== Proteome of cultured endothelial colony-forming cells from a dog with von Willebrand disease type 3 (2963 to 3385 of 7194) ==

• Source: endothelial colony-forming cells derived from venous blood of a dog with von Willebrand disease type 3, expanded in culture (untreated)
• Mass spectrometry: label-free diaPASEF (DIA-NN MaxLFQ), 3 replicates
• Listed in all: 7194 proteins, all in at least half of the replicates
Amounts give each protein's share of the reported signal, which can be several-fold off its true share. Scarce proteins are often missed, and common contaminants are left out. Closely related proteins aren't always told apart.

Tyrosine-protein kinase (SRC): 51 ppm; Tyrosine-protein kinase Mer (MERTK): 51 ppm; Peptidyl-prolyl cis-trans isomerase (LOC102157017): 51 ppm; DAB2 interacting protein (DAB2IP): 51 ppm; MICOS complex subunit MIC10 (MICOS10): 51 ppm; WW domain binding protein 11 (WBP11): 51 ppm; Plasma kallikrein (KLKB1): 51 ppm; WD repeat-containing protein 43 (WDR43): 51 ppm; CTP synthase (CTPS1): 51 ppm; Cytosolic iron-sulfur assembly component 2B (CIAO2B): 51 ppm; Ring finger protein 121 (RNF121): 51 ppm; Protein canopy homolog 3 (CNPY3): 51 ppm; Proline-, glutamic acid- and leucine-rich protein 1 (PELP1): 51 ppm; WW domain-containing adapter protein with coiled-coil (WAC): 51 ppm.
Ubiquitin carboxyl-terminal hydrolase (USP10): 51 ppm; FAST kinase domains 5 (FASTKD5): 51 ppm; PHD finger protein 3 (PHF3): 51 ppm; Vacuolar protein sorting-associated protein 33A (VPS33A): 51 ppm; NADH dehydrogenase [ubiquinone] iron-sulfur protein 6, mitochondrial (NDUFS6): 51 ppm; DNA polymerase (POLD1): 51 ppm; Reticulocalbin-3 (RCN3): 51 ppm; Anoctamin (ANO10): 50 ppm; Transmembrane protein 214 (TMEM214): 50 ppm; sn-1-specific diacylglycerol lipase ABHD11 (ABHD11): 50 ppm; Probable ATP-dependent RNA helicase DHX40 (DHX40): 50 ppm; Tyrosine-protein kinase BAZ1B (BAZ1B): 50 ppm; Actin-related protein 5 (ACTR5): 50 ppm; Oxygen-dependent coproporphyrinogen-III oxidase, mitochondrial (CPOX): 50 ppm.
Proteasome assembly chaperone 1 (BRWD1): 50 ppm; Golgin subfamily A member 5 (GOLGA5): 50 ppm; F-actin monooxygenase (MICAL2): 50 ppm; Serine-protein kinase ATM (ATM): 50 ppm; Glutaredoxin-related protein 5, mitochondrial (GLRX5): 50 ppm; AP complex subunit sigma (AP1S1): 50 ppm; U5 small nuclear ribonucleoprotein TSSC4 (TSSC4): 50 ppm; Transcription factor A, mitochondrial (TFAM): 50 ppm; UBA domain containing 1 (UBAC1): 50 ppm; Tubulin-specific chaperone E (TBCE): 50 ppm; Nuclear receptor corepressor 2 (NCOR2): 50 ppm; Polypyrimidine tract-binding protein 3 (PTBP3): 50 ppm; E3 ubiquitin-protein ligase listerin (LTN1): 50 ppm; Zinc finger Ran-binding domain-containing protein 2 (ZRANB2): 50 ppm.
Phosphatidylinositol glycan anchor biosynthesis class T (PIGT): 50 ppm; Metaxin-1 (MTX1): 50 ppm; Syntaxin-12 (STX12): 50 ppm; Arkadia (RNF111) N-terminal like PKA signaling regulator 2N (ARK2N): 50 ppm; Tether containing UBX domain for GLUT4 (ASPSCR1): 50 ppm; Serine/threonine-protein kinase 3 (STK3): 50 ppm; Spastin (SPAST): 50 ppm; R3H domain containing 1 (R3HDM1): 50 ppm; Axin interactor, dorsalization-associated protein (AIDA): 50 ppm; Serine/threonine-protein kinase mTOR (MTOR): 50 ppm; Ankyrin repeat and LEM domain-containing protein 2 (ANKLE2): 50 ppm; Vacuolar protein sorting-associated protein 8 homolog (VPS8): 50 ppm; 3'(2'),5'-bisphosphate nucleotidase 1 (BPNT1): 50 ppm; Ribosome biogenesis regulatory protein (RRS1): 50 ppm.
N-terminal amino-acid N(alpha)-acetyltransferase NatA (RENBP): 50 ppm; Testis expressed 30 (TEX30): 50 ppm; DDB1 and CUL4 associated factor 8 (DCAF8): 50 ppm; E3 ubiquitin-protein ligase (RNF146): 50 ppm; FUN14 domain-containing protein 2 (FUNDC2): 50 ppm; Phospholipase B-like (PLBD2): 50 ppm; histone acetyltransferase (EP300): 50 ppm; non-specific serine/threonine protein kinase (TP53RK): 50 ppm; Thioredoxin related transmembrane protein 4 (TMX4): 50 ppm; Methylmalonyl-CoA epimerase, mitochondrial (MCEE): 50 ppm; Activating signal cointegrator 1 complex subunit 2 (ASCC2): 50 ppm; Solute carrier family 2, facilitated glucose transporter member 3 (SLC2A3): 50 ppm; U4/U6 small nuclear ribonucleoprotein Prp3 (PRPF3): 50 ppm; Synaptojanin-2-binding protein (SYNJ2BP): 50 ppm.
Large ribosomal subunit protein uL15m (MRPL15): 49 ppm; GPI-anchor transamidase (PIGK): 49 ppm; S1 RNA-binding domain-containing protein 1 (SRBD1): 49 ppm; Zinc transporter ZIP11 (SLC39A11): 49 ppm; Translocase of outer mitochondrial membrane 6 (TOMM6): 49 ppm; DnaJ homolog subfamily C member 3 (DNAJC3): 49 ppm; Phenazine biosynthesis like protein domain containing (PBLD): 49 ppm; Trafficking protein particle complex subunit (TRAPPC4): 49 ppm; Ubiquitin associated protein 2 (UBAP2): 49 ppm; NAD-dependent protein deacylase sirtuin-5, mitochondrial (SIRT5): 49 ppm; Histone-lysine N-methyltransferase NSD2 (NSD2): 49 ppm; Replication protein A subunit (RPA1): 49 ppm; DDB1- and CUL4-associated factor 13 (DCAF13): 49 ppm; RNA-binding protein 25 (RBM25): 49 ppm.
Exocyst complex component 3 (EXOC3): 49 ppm; Solute carrier family 66 member 3 (SLC66A3): 49 ppm; Receptor-interacting serine/threonine-protein kinase 1 (RIPK1): 49 ppm; Neuronal cell adhesion molecule (NRCAM): 49 ppm; Argininosuccinate lyase (ASL): 49 ppm; Microtubule crosslinking factor 1 (MTCL1): 49 ppm; Mediator of RNA polymerase II transcription subunit 24 (MED24): 49 ppm; RELA proto-onco, NF-kB subunit (RELA): 49 ppm; Myelin expression factor 2 (MYEF2): 49 ppm; Autophagy related 2B (ATG2B): 49 ppm; Dual specificity mitogen-activated protein kinase kinase 4 (MAP2K4): 49 ppm; Proteasome 20S subunit beta 8 (PSMB8): 49 ppm; Isocitrate dehydrogenase (A0A8C0Z1S2): 49 ppm; Secretory phospholipase A2 receptor (PLA2R1): 49 ppm.
Matrix metalloproteinase-14 (MMP14): 49 ppm; Protein phosphatase 6 regulatory subunit 2 (PPP6R2): 49 ppm; Torsin 1A interacting protein 2 (LOC106557472): 49 ppm; Purine rich element binding protein A (PURA): 49 ppm; Mini-chromosome maintenance complex-binding protein (MCMBP): 49 ppm; Lysophosphatidylcholine acyltransferase 1 (LPCAT1): 49 ppm; Lysosomal thioesterase PPT2 (PPT2): 49 ppm; Mitochondrial pyruvate carrier (MPC2): 49 ppm; ubiquitinyl hydrolase 1 (OTUD6B): 49 ppm; RAB3A interacting protein like 1 (RAB3IL1): 48 ppm; Coiled-coil domain containing 124 (CCDC124): 48 ppm; WD repeat and HMG-box DNA-binding protein 1 (WDHD1): 48 ppm; Engulfment and cell motility 2 (ELMO2): 48 ppm; Creatine kinase, M-type (CKM): 48 ppm.
RAB22A, member RAS onco family (RAB22A): 48 ppm; Mitochondrial dicarboxylate carrier (SLC25A10): 48 ppm; Tumor necrosis factor receptor superfamily member 6 (FAS): 48 ppm; Peroxisomal membrane protein PEX14 (PEX14): 48 ppm; Mediator of RNA polymerase II transcription subunit 6 (A0A8C0PSA6): 48 ppm; Copine-1 (CPNE1): 48 ppm; Solute carrier family 12 member 7 (SLC12A7): 48 ppm; Ubiquitin-conjugating enzyme E2 Q2 (FBXO22): 48 ppm; Guanylate binding protein family member 6 (GBP6): 48 ppm; Capping protein regulator and myosin 1 linker 1 (CARMIL1): 48 ppm; Alpha-methylacyl-CoA racemase (AMACR): 48 ppm; Queuine tRNA-ribosyltransferase accessory subunit 2 (QTRT2): 48 ppm; Zinc finger ZZ-type and EF-hand domain containing 1 (ZZEF1): 48 ppm; Protein O-glucosyltransferase 1 (POGLUT1): 48 ppm.
Death associated protein (DAP): 48 ppm; Carnitine O-acetyltransferase (CRAT): 48 ppm; [histone H3]-lysine(9) N-methyltransferase (EHMT1): 48 ppm; Coiled-coil domain-containing protein 93 (CCDC93): 48 ppm; ABI gene family member 3 (ABI3): 48 ppm; Transmembrane protein 263 (TMEM263): 48 ppm; SON DNA and RNA binding protein (SON): 48 ppm; SH3 domain and tetratricopeptide repeats 1 (SH3TC1): 48 ppm; Platelet-activating factor acetylhydrolase (PLA2G7): 48 ppm; RNA polymerase II-associated factor 1 homolog (A0A8C0LY33): 48 ppm; High mobility group AT-hook 2 (HMGA2): 48 ppm; Protein XRP2 (RP2): 48 ppm; Protein MIX23 (MIX23): 48 ppm; Glutamine amidotransferase-like class 1 domain-containing protein 1 (GATD1): 48 ppm.
5'-3' exoribonuclease 1 (XRN1): 48 ppm; Protein phosphatase 4 regulatory subunit 2 (PPP4R2): 48 ppm; AP2-associated protein kinase 1 (AAK1): 48 ppm; CD302 antigen (CD302): 48 ppm; 5'-nucleotidase (NT5C3B): 48 ppm; Mitochondrial import inner membrane translocase subunit TIM23 (LOC486776): 48 ppm; non-specific serine/threonine protein kinase (STK38L): 48 ppm; N-terminal asparagine amidase (NTAN1): 48 ppm; Heme-binding protein 1 (GSG1): 48 ppm; Vesicle-associated membrane protein 7 (VAMP7): 48 ppm; Polynucleotide 5'-hydroxyl-kinase NOL9 (NOL9): 48 ppm; Neurolysin, mitochondrial (NLN): 48 ppm; 26S proteasome non-ATPase regulatory subunit 10 (PSMD10): 48 ppm; Rab-like protein 6 (RABL6): 48 ppm.
Transcription factor (TFDP1): 48 ppm; Transforming growth factor beta (TGFB1): 48 ppm; Phosphoribosylformylglycinamidine synthase (PFAS): 48 ppm; DNA-directed RNA polymerase subunit (POLR1A): 47 ppm; TGF-beta receptor type-1 (TGFBR1): 47 ppm; Casein kinase I isoform alpha (CSNK1A1): 47 ppm; diphthine methyl ester synthase (DPH5): 47 ppm; Solute carrier family 2 member 9 (SLC2A9): 47 ppm; E3 ubiquitin-protein ligase TRIM21 (TRIM21): 47 ppm; Protein kinase C (PRKCA): 47 ppm; Protein argonaute-2 (AGO2): 47 ppm; Ankyrin repeat and MYND domain-containing protein 2 (ANKMY2): 47 ppm; Testis-expressed protein 10 (TEX10): 47 ppm; Exocyst complex component 8 (EXOC8): 47 ppm.
Solute carrier family 41 member (SLC41A3): 47 ppm; STE20-related kinase adapter protein alpha (STRADA): 47 ppm; BCL9 like (BCL9L): 47 ppm; Short-chain specific acyl-CoA dehydrogenase, mitochondrial (ACADS): 47 ppm; Methionine aminopeptidase (METAP1): 47 ppm; IgG receptor FcRn large subunit p51 (FCGRT): 47 ppm; Dihydropyrimidine dehydrogenase (DPYD): 47 ppm; Essential for reactive oxygen species protein (CYBC1): 47 ppm; V-type proton ATPase subunit a (ATP6V0A1): 47 ppm; Zinc finger protein 592 (ZNF592): 47 ppm; Metal cation symporter ZIP14 (SLC39A14): 47 ppm; Amyloid-beta A4 protein (APP): 47 ppm; Protein HTATIP2 (HTATIP2): 47 ppm; Transmembrane and coiled-coil domain family 3 (TMCC3): 47 ppm.
Abl interactor 2 (ABI2): 47 ppm; Signal recognition particle 9 (SRP9): 47 ppm; Mediator of RNA polymerase II transcription subunit 13 (MED13): 47 ppm; Phosducin-like protein (PDCL): 47 ppm; A-kinase anchoring protein 8 (AKAP8): 47 ppm; Histamine N-methyltransferase (HNMT): 47 ppm; Protein dpy-30 homolog (DPY30): 47 ppm; Mitochondrial ribosomal protein S35 (MRPS35): 47 ppm; procollagen-proline 4-dioxygenase (P4HA3): 47 ppm; DNA-directed RNA polymerases I, II, and III subunit RPABC3 (POLR2H): 47 ppm; NADH dehydrogenase [ubiquinone] iron-sulfur protein 5 (NDUFS5): 46 ppm; Transmembrane protein 14C (LOC478720): 46 ppm; Translation initiation factor eIF2B subunit alpha (EIF2B1): 46 ppm; tRNA (guanine(6)-N(2))-methyltransferase THUMP3 (THUMPD3): 46 ppm.
Enolase-phosphatase E1 (ENOPH1): 46 ppm; GDH/6PGL endoplasmic bifunctional protein (H6PD): 46 ppm; La-related protein 7 (LARP7): 46 ppm; Trafficking protein particle complex subunit 9 (TRAPPC9): 46 ppm; WD repeat-containing protein 58 (THOC6): 46 ppm; Exportin-T (XPOT): 46 ppm; DNA replication licensing factor MCM7 (MCM7): 46 ppm; Tight junction associated protein 1 (TJAP1): 46 ppm; Serine protease 23 (PRSS23): 46 ppm; NUMB endocytic adaptor protein (NUMB): 46 ppm; Protein-glucosylgalactosylhydroxylysine glucosidase (PGGHG): 46 ppm; Telomerase RNA component interacting RNase (TRIR): 46 ppm; Chitinase domain-containing protein 1 (CHID1): 46 ppm; Mitochondrial ribosomal protein S22 (MRPS22): 46 ppm.
CCA tRNA nucleotidyltransferase 1, mitochondrial (TRNT1): 46 ppm; Ral guanine nucleotide dissociation stimulator-like 2 (RGL2): 46 ppm; Propionyl-CoA carboxylase alpha chain, mitochondrial (PCCA): 46 ppm; Mitochondrial glutamate carrier 1 (SLC25A22): 46 ppm; UAP56-interacting factor (FYTTD1): 46 ppm; Calcium uniporter protein (MCU): 46 ppm; Charged multivesicular body protein 7 (CHMP7): 46 ppm; FERM, ARH/RhoGEF and pleckstrin domain protein 2 (FARP2): 46 ppm; Protein O-glucosyltransferase 2 (POGLUT2): 46 ppm; Oligoribonuclease, mitochondrial (REXO2): 46 ppm; Mannose-1-phosphate guanylyltransferase catalytic subunit beta (GMPPB): 46 ppm; Pseudouridylate synthase TRUB1 (TRUB1): 46 ppm; 5', 3'-nucleotidase, cytosolic (NT5C): 46 ppm; Thymidylate synthase (TYMS): 46 ppm.
Anaphase-promoting complex subunit 16 (ANAPC16): 46 ppm; Atypical kinase COQ8A, mitochondrial (COQ8A): 46 ppm; tRNA-splicing endonuclease subunit Sen34 (TSEN34): 46 ppm; Large subunit GTPase 1 homolog (LSG1): 46 ppm; KIAA1217 (KIAA1217): 46 ppm; HEAT repeat-containing protein 3 (HEATR3): 46 ppm; Smoothelin (SMTN): 46 ppm; Chromatin target of PRMT1 (CHTOP): 46 ppm; Nipsnap homolog 3A (LOC474791): 45 ppm; Phosphatidylinositol 3-kinase regulatory subunit alpha (PIK3R1): 45 ppm; Glycoprotein endo-alpha-1,2-mannosidase (MANEA): 45 ppm; Coatomer subunit zeta (COPZ2): 45 ppm; PCI domain-containing protein 2 (PCID2): 45 ppm; Transmembrane protein 87A (TMEM87A): 45 ppm.
Sorting nexin-27 (SNX27): 45 ppm; Calcium homeostasis modulator 1 (CALHM1): 45 ppm; GA binding protein transcription factor subunit beta 1 (GABPB1): 45 ppm; IKBKB interacting protein (IKBIP): 45 ppm; Secretory carrier-associated membrane protein (SCAMP4): 45 ppm; NHS like 2 (NHSL2): 45 ppm; Glycine cleavage system H protein (GCSH): 45 ppm; Signal induced proliferation associated 1 like 1 (SIPA1L1): 45 ppm; Protein O-mannosyl-transferase TMTC3 (TMTC3): 45 ppm; Serine/threonine-protein kinase TAO3 (TAOK3): 45 ppm; Conserved oligomeric Golgi complex subunit 6 (COG6): 45 ppm; Muskelin (MKLN1): 45 ppm; Probable aminopeptidase NPEPL1 (NPEPL1): 45 ppm; Nipped-B protein (NIPBL): 45 ppm.
Protein arginine N-methyltransferase 9 (PRMT9): 45 ppm; ILK associated serine/threonine phosphatase (ILKAP): 45 ppm; Receptor-type tyrosine-protein phosphatase alpha (PTPRA): 45 ppm; IK cytokine (IK): 45 ppm; Protein phosphatase 1 regulatory subunit 21 (PPP1R21): 45 ppm; Translation initiation factor eIF2B subunit beta (EIF2B2): 45 ppm; Renin receptor (ATP6AP2): 45 ppm; Ras-related GTP-binding protein (RRAGA): 45 ppm; NADH dehydrogenase [ubiquinone] 1 beta subcomplex subunit 7 (NDUFB7): 45 ppm; CARD domain-containing protein (A0A8C0M8C1): 45 ppm; DET1- and DDB1-associated protein 1 (DDA1): 45 ppm; Dolichyl-phosphate beta-glucosyltransferase (ALG5): 45 ppm; Guanine nucleotide-binding protein-like 3 (GNL3): 45 ppm; Ras and Rab interactor 3 (RIN3): 45 ppm.
FAS-associated death domain protein (FADD): 45 ppm; F-BAR domain only protein 2 (FCHO2): 45 ppm; Isobutyryl-CoA dehydrogenase, mitochondrial (ACAD8): 45 ppm; Methylcrotonoyl-CoA carboxylase beta chain, mitochondrial (MCCC2): 45 ppm; Electrogenic aspartate/glutamate antiporter SLC25A13, mitochondrial (SLC25A13): 45 ppm; AT-rich interaction domain 1A (ARID1A): 45 ppm; 1-phosphatidylinositol 4,5-bisphosphate phosphodiesterase gamma (PLCG1): 44 ppm; isopentenyl-diphosphate Delta-isomerase (IDI1): 44 ppm; Syntaxin-2 (STX2): 44 ppm; DnaJ heat shock protein family (Hsp40) member B2 (DNAJB2): 44 ppm; C-Maf-inducing protein (CMIP): 44 ppm; ATP synthase subunit s, mitochondrial (DMAC2L): 44 ppm; Zinc finger FYVE domain-containing protein 1 (ZFYVE1): 44 ppm; RING-type E3 ubiquitin transferase (TRIM24): 44 ppm.
Large ribosomal subunit protein mL40 (MRPL40): 44 ppm; Transforming acidic coiled-coil containing protein 1 (TACC1): 44 ppm; Metaxin-2 (MTX2): 44 ppm; EMILIN-2 (EMILIN2): 44 ppm; 3-hydroxyisobutyryl-CoA hydrolase (HIBCH): 44 ppm; Sialidase-1 (NEU1): 44 ppm; Protein C10 (C12orf57): 44 ppm; UPF3B regulator of nonsense mediated mRNA decay (UPF3B): 44 ppm; Signal recognition particle 14 kDa protein (SRP14): 44 ppm; Taxilin alpha (TXLNA): 44 ppm; Pre-rRNA-processing protein TSR1 homolog (LOC610048): 44 ppm; Nuclear inhibitor of protein phosphatase 1 (PPP1R8): 44 ppm; WD repeat domain 33 (WDR33): 44 ppm; Translin (TSN): 44 ppm.
Serine/threonine-protein phosphatase (PPP6C): 44 ppm; Protein arginine N-methyltransferase 3 (PRMT3): 44 ppm; Enoyl-CoA delta isomerase 2 (ECI2): 44 ppm; Syntaxin-binding protein 5 (STXBP5): 44 ppm; Short coiled-coil protein (SCOC): 44 ppm; Regulator of microtubule dynamics protein 1 (RMDN1): 44 ppm; Thioredoxin-related transmembrane protein 2 (TMX2): 44 ppm; Isochorismatase domain containing 2 (ISOC2): 44 ppm; Chromosome 11 open reading frame 54 (C11orf54): 44 ppm; Integrin alpha FG-GAP repeat containing 1 (ITFG1): 44 ppm; Mitochondrial import receptor subunit TOM20 homolog (TOMM20): 44 ppm; Laminin subunit alpha-4 (LAMA4): 44 ppm; DNA-directed RNA polymerase subunit (POLR2G): 44 ppm; Vacuolar protein sorting-associated protein 16 homolog (VPS16): 44 ppm.
Ragulator complex protein LAMTOR4 (LAMTOR4): 44 ppm; Nipsnap homolog 3A (LOC481650): 44 ppm; Cilia and flagella associated protein 298 (CFAP298): 44 ppm; FERM domain containing 4A (FRMD4A): 44 ppm; Two pore channel protein 2 (TPCN2): 44 ppm; BAG family molecular chaperone regulator 2 (BAG2): 44 ppm; 2-oxoisovalerate dehydrogenase subunit alpha (BCKDHA): 44 ppm; Epsin 1 (EPN1): 44 ppm; 3-keto-steroid reductase/17-beta-hydroxysteroid dehydrogenase 7 (HSD17B7): 44 ppm; Guanylate kinase (GUK1): 44 ppm; Small ribosomal subunit protein mS23 (MRPS23): 43 ppm; NADH:ubiquinone oxidoreductase complex assembly factor 2 (NDUFAF2): 43 ppm; LIM zinc-binding domain-containing protein (LIMD2): 43 ppm; Protein zwilch (ZWILCH): 43 ppm.
Inner nuclear membrane protein Man1 (LEMD3): 43 ppm; Arylsulfatase B (ARSB): 43 ppm; Mitochondrial Rho GTPase (RHOT1): 43 ppm; RNA-binding protein Musashi homolog 2 (LOC102156482): 43 ppm; KIAA0930 (KIAA0930): 43 ppm; Striatin-4 (STRN4): 43 ppm; Protein farnesyltransferase subunit beta (FNTB): 43 ppm; DNA-binding protein inhibitor ID-3 (Q4JQP9): 43 ppm; G protein-coupled receptor 107 (GPR107): 43 ppm; WD repeat-containing protein 91 (WDR91): 43 ppm; Nucleolar protein 10 (NOL10): 43 ppm; Sarcolemmal membrane-associated protein (SLMAP): 43 ppm; Septin (SEPTIN5): 43 ppm; PrdX deacylase domain-containing protein 1 (LOC100856725): 43 ppm.
Receptor-type tyrosine-protein phosphatase beta (PTPRB): 43 ppm; Nuclear receptor-binding protein (NRBP1): 43 ppm; NF-kappa-B inhibitor alpha (NFKBIA): 43 ppm; RNA polymerase II associated protein 1 (RPAP1): 43 ppm; Signal transducer and activator of transcription (STAT6): 43 ppm; U3 small nucleolar ribonucleoprotein protein MPP10 (MPHOSPH10): 43 ppm; Protein mono-ADP-ribosyltransferase PARP12 (PARP12): 43 ppm; RNA-binding protein 15 (RBM15): 43 ppm; UV excision repair protein RAD23 (RAD23A): 43 ppm; Aminopeptidase (ERAP1): 43 ppm; Interleukin-3 receptor subunit alpha (IL3RA): 43 ppm; Ubiquitin carboxyl-terminal hydrolase (MINDY1): 43 ppm; Stromal cell derived factor 2 (SDF2): 43 ppm; Trimethylguanosine synthase (TGS1): 43 ppm.
ATP-dependent RNA helicase DHX29 (DHX29): 43 ppm; Diphosphomevalonate decarboxylase (A0A8C0NLD7): 43 ppm; Eukaryotic elongation factor 2 kinase (EEF2K): 43 ppm; Pleiotropic regulator 1 (PLRG1): 42 ppm; Formin-binding protein 1-like (FNBP1L): 42 ppm; Thioredoxin domain-containing protein 9 (TXNDC9): 42 ppm; Autophagy-related protein 101 (ATG101): 42 ppm; 5'-deoxynucleotidase HDDC2 (HDDC2): 42 ppm; Dehydrogenase/reductase 9 (DHRS9): 42 ppm; NAD(P)H-hydrate epimerase (APOA1BP): 42 ppm; SECIS binding protein 2 (SECISBP2): 42 ppm; Succinyl-CoA:glutarate-CoA transferase (SUGCT): 42 ppm; Cleavage and polyadenylation specificity factor subunit 2 (CPSF2): 42 ppm; Extracellular leucine rich repeat and fibronectin type III domain containing 1 (ELFN1): 42 ppm.
7-dehydrocholesterol reductase (DHCR7): 42 ppm; ADP-ribose pyrophosphatase, mitochondrial (NUDT9): 42 ppm; WD repeat-containing protein 81 (WDR81): 42 ppm; Protein FAM234A (FAM234A): 42 ppm; Centrin 3 (CETN3): 42 ppm; Tetratricopeptide repeat protein 1 (TTC1): 42 ppm; URB1 ribosome biosis homolog (URB1): 42 ppm; Solute carrier organic anion transporter family member (SLCO2A1): 42 ppm; Integrin alpha-V (ITGAV): 42 ppm; Caspase-6 (CASP6): 42 ppm; Acyl-CoA dehydrogenase family member 11 (ACAD11): 42 ppm; UBX domain-containing protein 4 (UBXN4): 42 ppm; Small ribosomal subunit protein mS26 (MRPS26): 42 ppm; Pre-mRNA-splicing factor ATP-dependent RNA helicase PRP16 (DHX38): 42 ppm.
B-cell lymphoma/leukemia 10 (BCL10): 42 ppm; TBC1 domain family member 10A (TBC1D10A): 42 ppm; CD276 antigen (CD276): 42 ppm; Polyunsaturated fatty acid lipoxygenase ALOX15 (ALOX15B): 42 ppm; Ras-related protein Rab-3 (RAB3D): 42 ppm; NudC domain-containing protein 1 (A0A8C0S184): 42 ppm; Migration and invasion enhancer 1 (MIEN1): 42 ppm; Ubiquitin carboxyl-terminal hydrolase 47 (USP47): 42 ppm; Cullin-4A (CUL4A): 42 ppm; DNA-directed RNA polymerases I, II, and III subunit RPABC1 (POLR2E): 42 ppm; Polymerase delta-interacting protein 3 (POLDIP3): 42 ppm; Phosphatidylserine lipase ABHD16A (ABHD16A): 41 ppm; Guided entry of tail-anchored proteins factor 4 (GET4): 41 ppm; Transforming acidic coiled-coil containing protein 2 (TACC2): 41 ppm.
non-specific serine/threonine protein kinase (CSNK1D): 41 ppm; Cyclin-dependent kinase 4 (CDK6): 41 ppm; Superoxide dismutase (SOD3): 41 ppm; Ribonuclease P protein subunit p20 (POP7): 41 ppm; Translocase of outer mitochondrial membrane 5 (TOMM5): 41 ppm; Fasciculation and elongation protein zeta 2 (FEZ2): 41 ppm; glycerol kinase (GK): 41 ppm; Glycosylated lysosomal membrane protein (GLMP): 41 ppm; Integral membrane protein 2 (ITM2C): 41 ppm; Protein unc-119 homolog A (UNC119B): 41 ppm; 40-kDa huntingtin-associated protein (A0A8C0PA22): 41 ppm; Armadillo repeat-containing protein 6 (ARMC6): 41 ppm; Ankyrin repeat domain-containing protein 17 (ANKRD17): 41 ppm; Interferon regulatory factor 2 binding protein 2 (IRF2BP2): 41 ppm.
Lymphotoxin beta receptor (LTBR): 41 ppm; Torsin (TOR1B): 41 ppm; Oxysterol-binding protein (OSBPL11): 41 ppm; COP9 signalosome subunit 7A (COPS7A): 41 ppm; Antigen peptide transporter 2 (TAP2): 41 ppm; Aldehyde dehydrogenase (ALDH3A1): 41 ppm; SH2 domain-containing adapter protein E (SHE): 41 ppm; Large ribosomal subunit protein mL37 (MRPL37): 41 ppm; Protein capicua homolog (CIC): 41 ppm; 2-(3-amino-3-carboxypropyl)histidine synthase subunit 1 (DPH1): 41 ppm; Synaptojanin-2 (SYNJ2): 41 ppm; Recombining binding protein suppressor of hairless (RBPJ): 41 ppm; Echinoderm microtubule-associated protein-like 3 (EML3): 41 ppm; MAP7 domain containing 1 (MAP7D1): 41 ppm.
Cation-independent mannose-6-phosphate receptor (IGF2R): 41 ppm; Rho GTPase activating protein 23 (ARHGAP23): 41 ppm; GTP-binding protein 1 (GTPBP1): 41 ppm.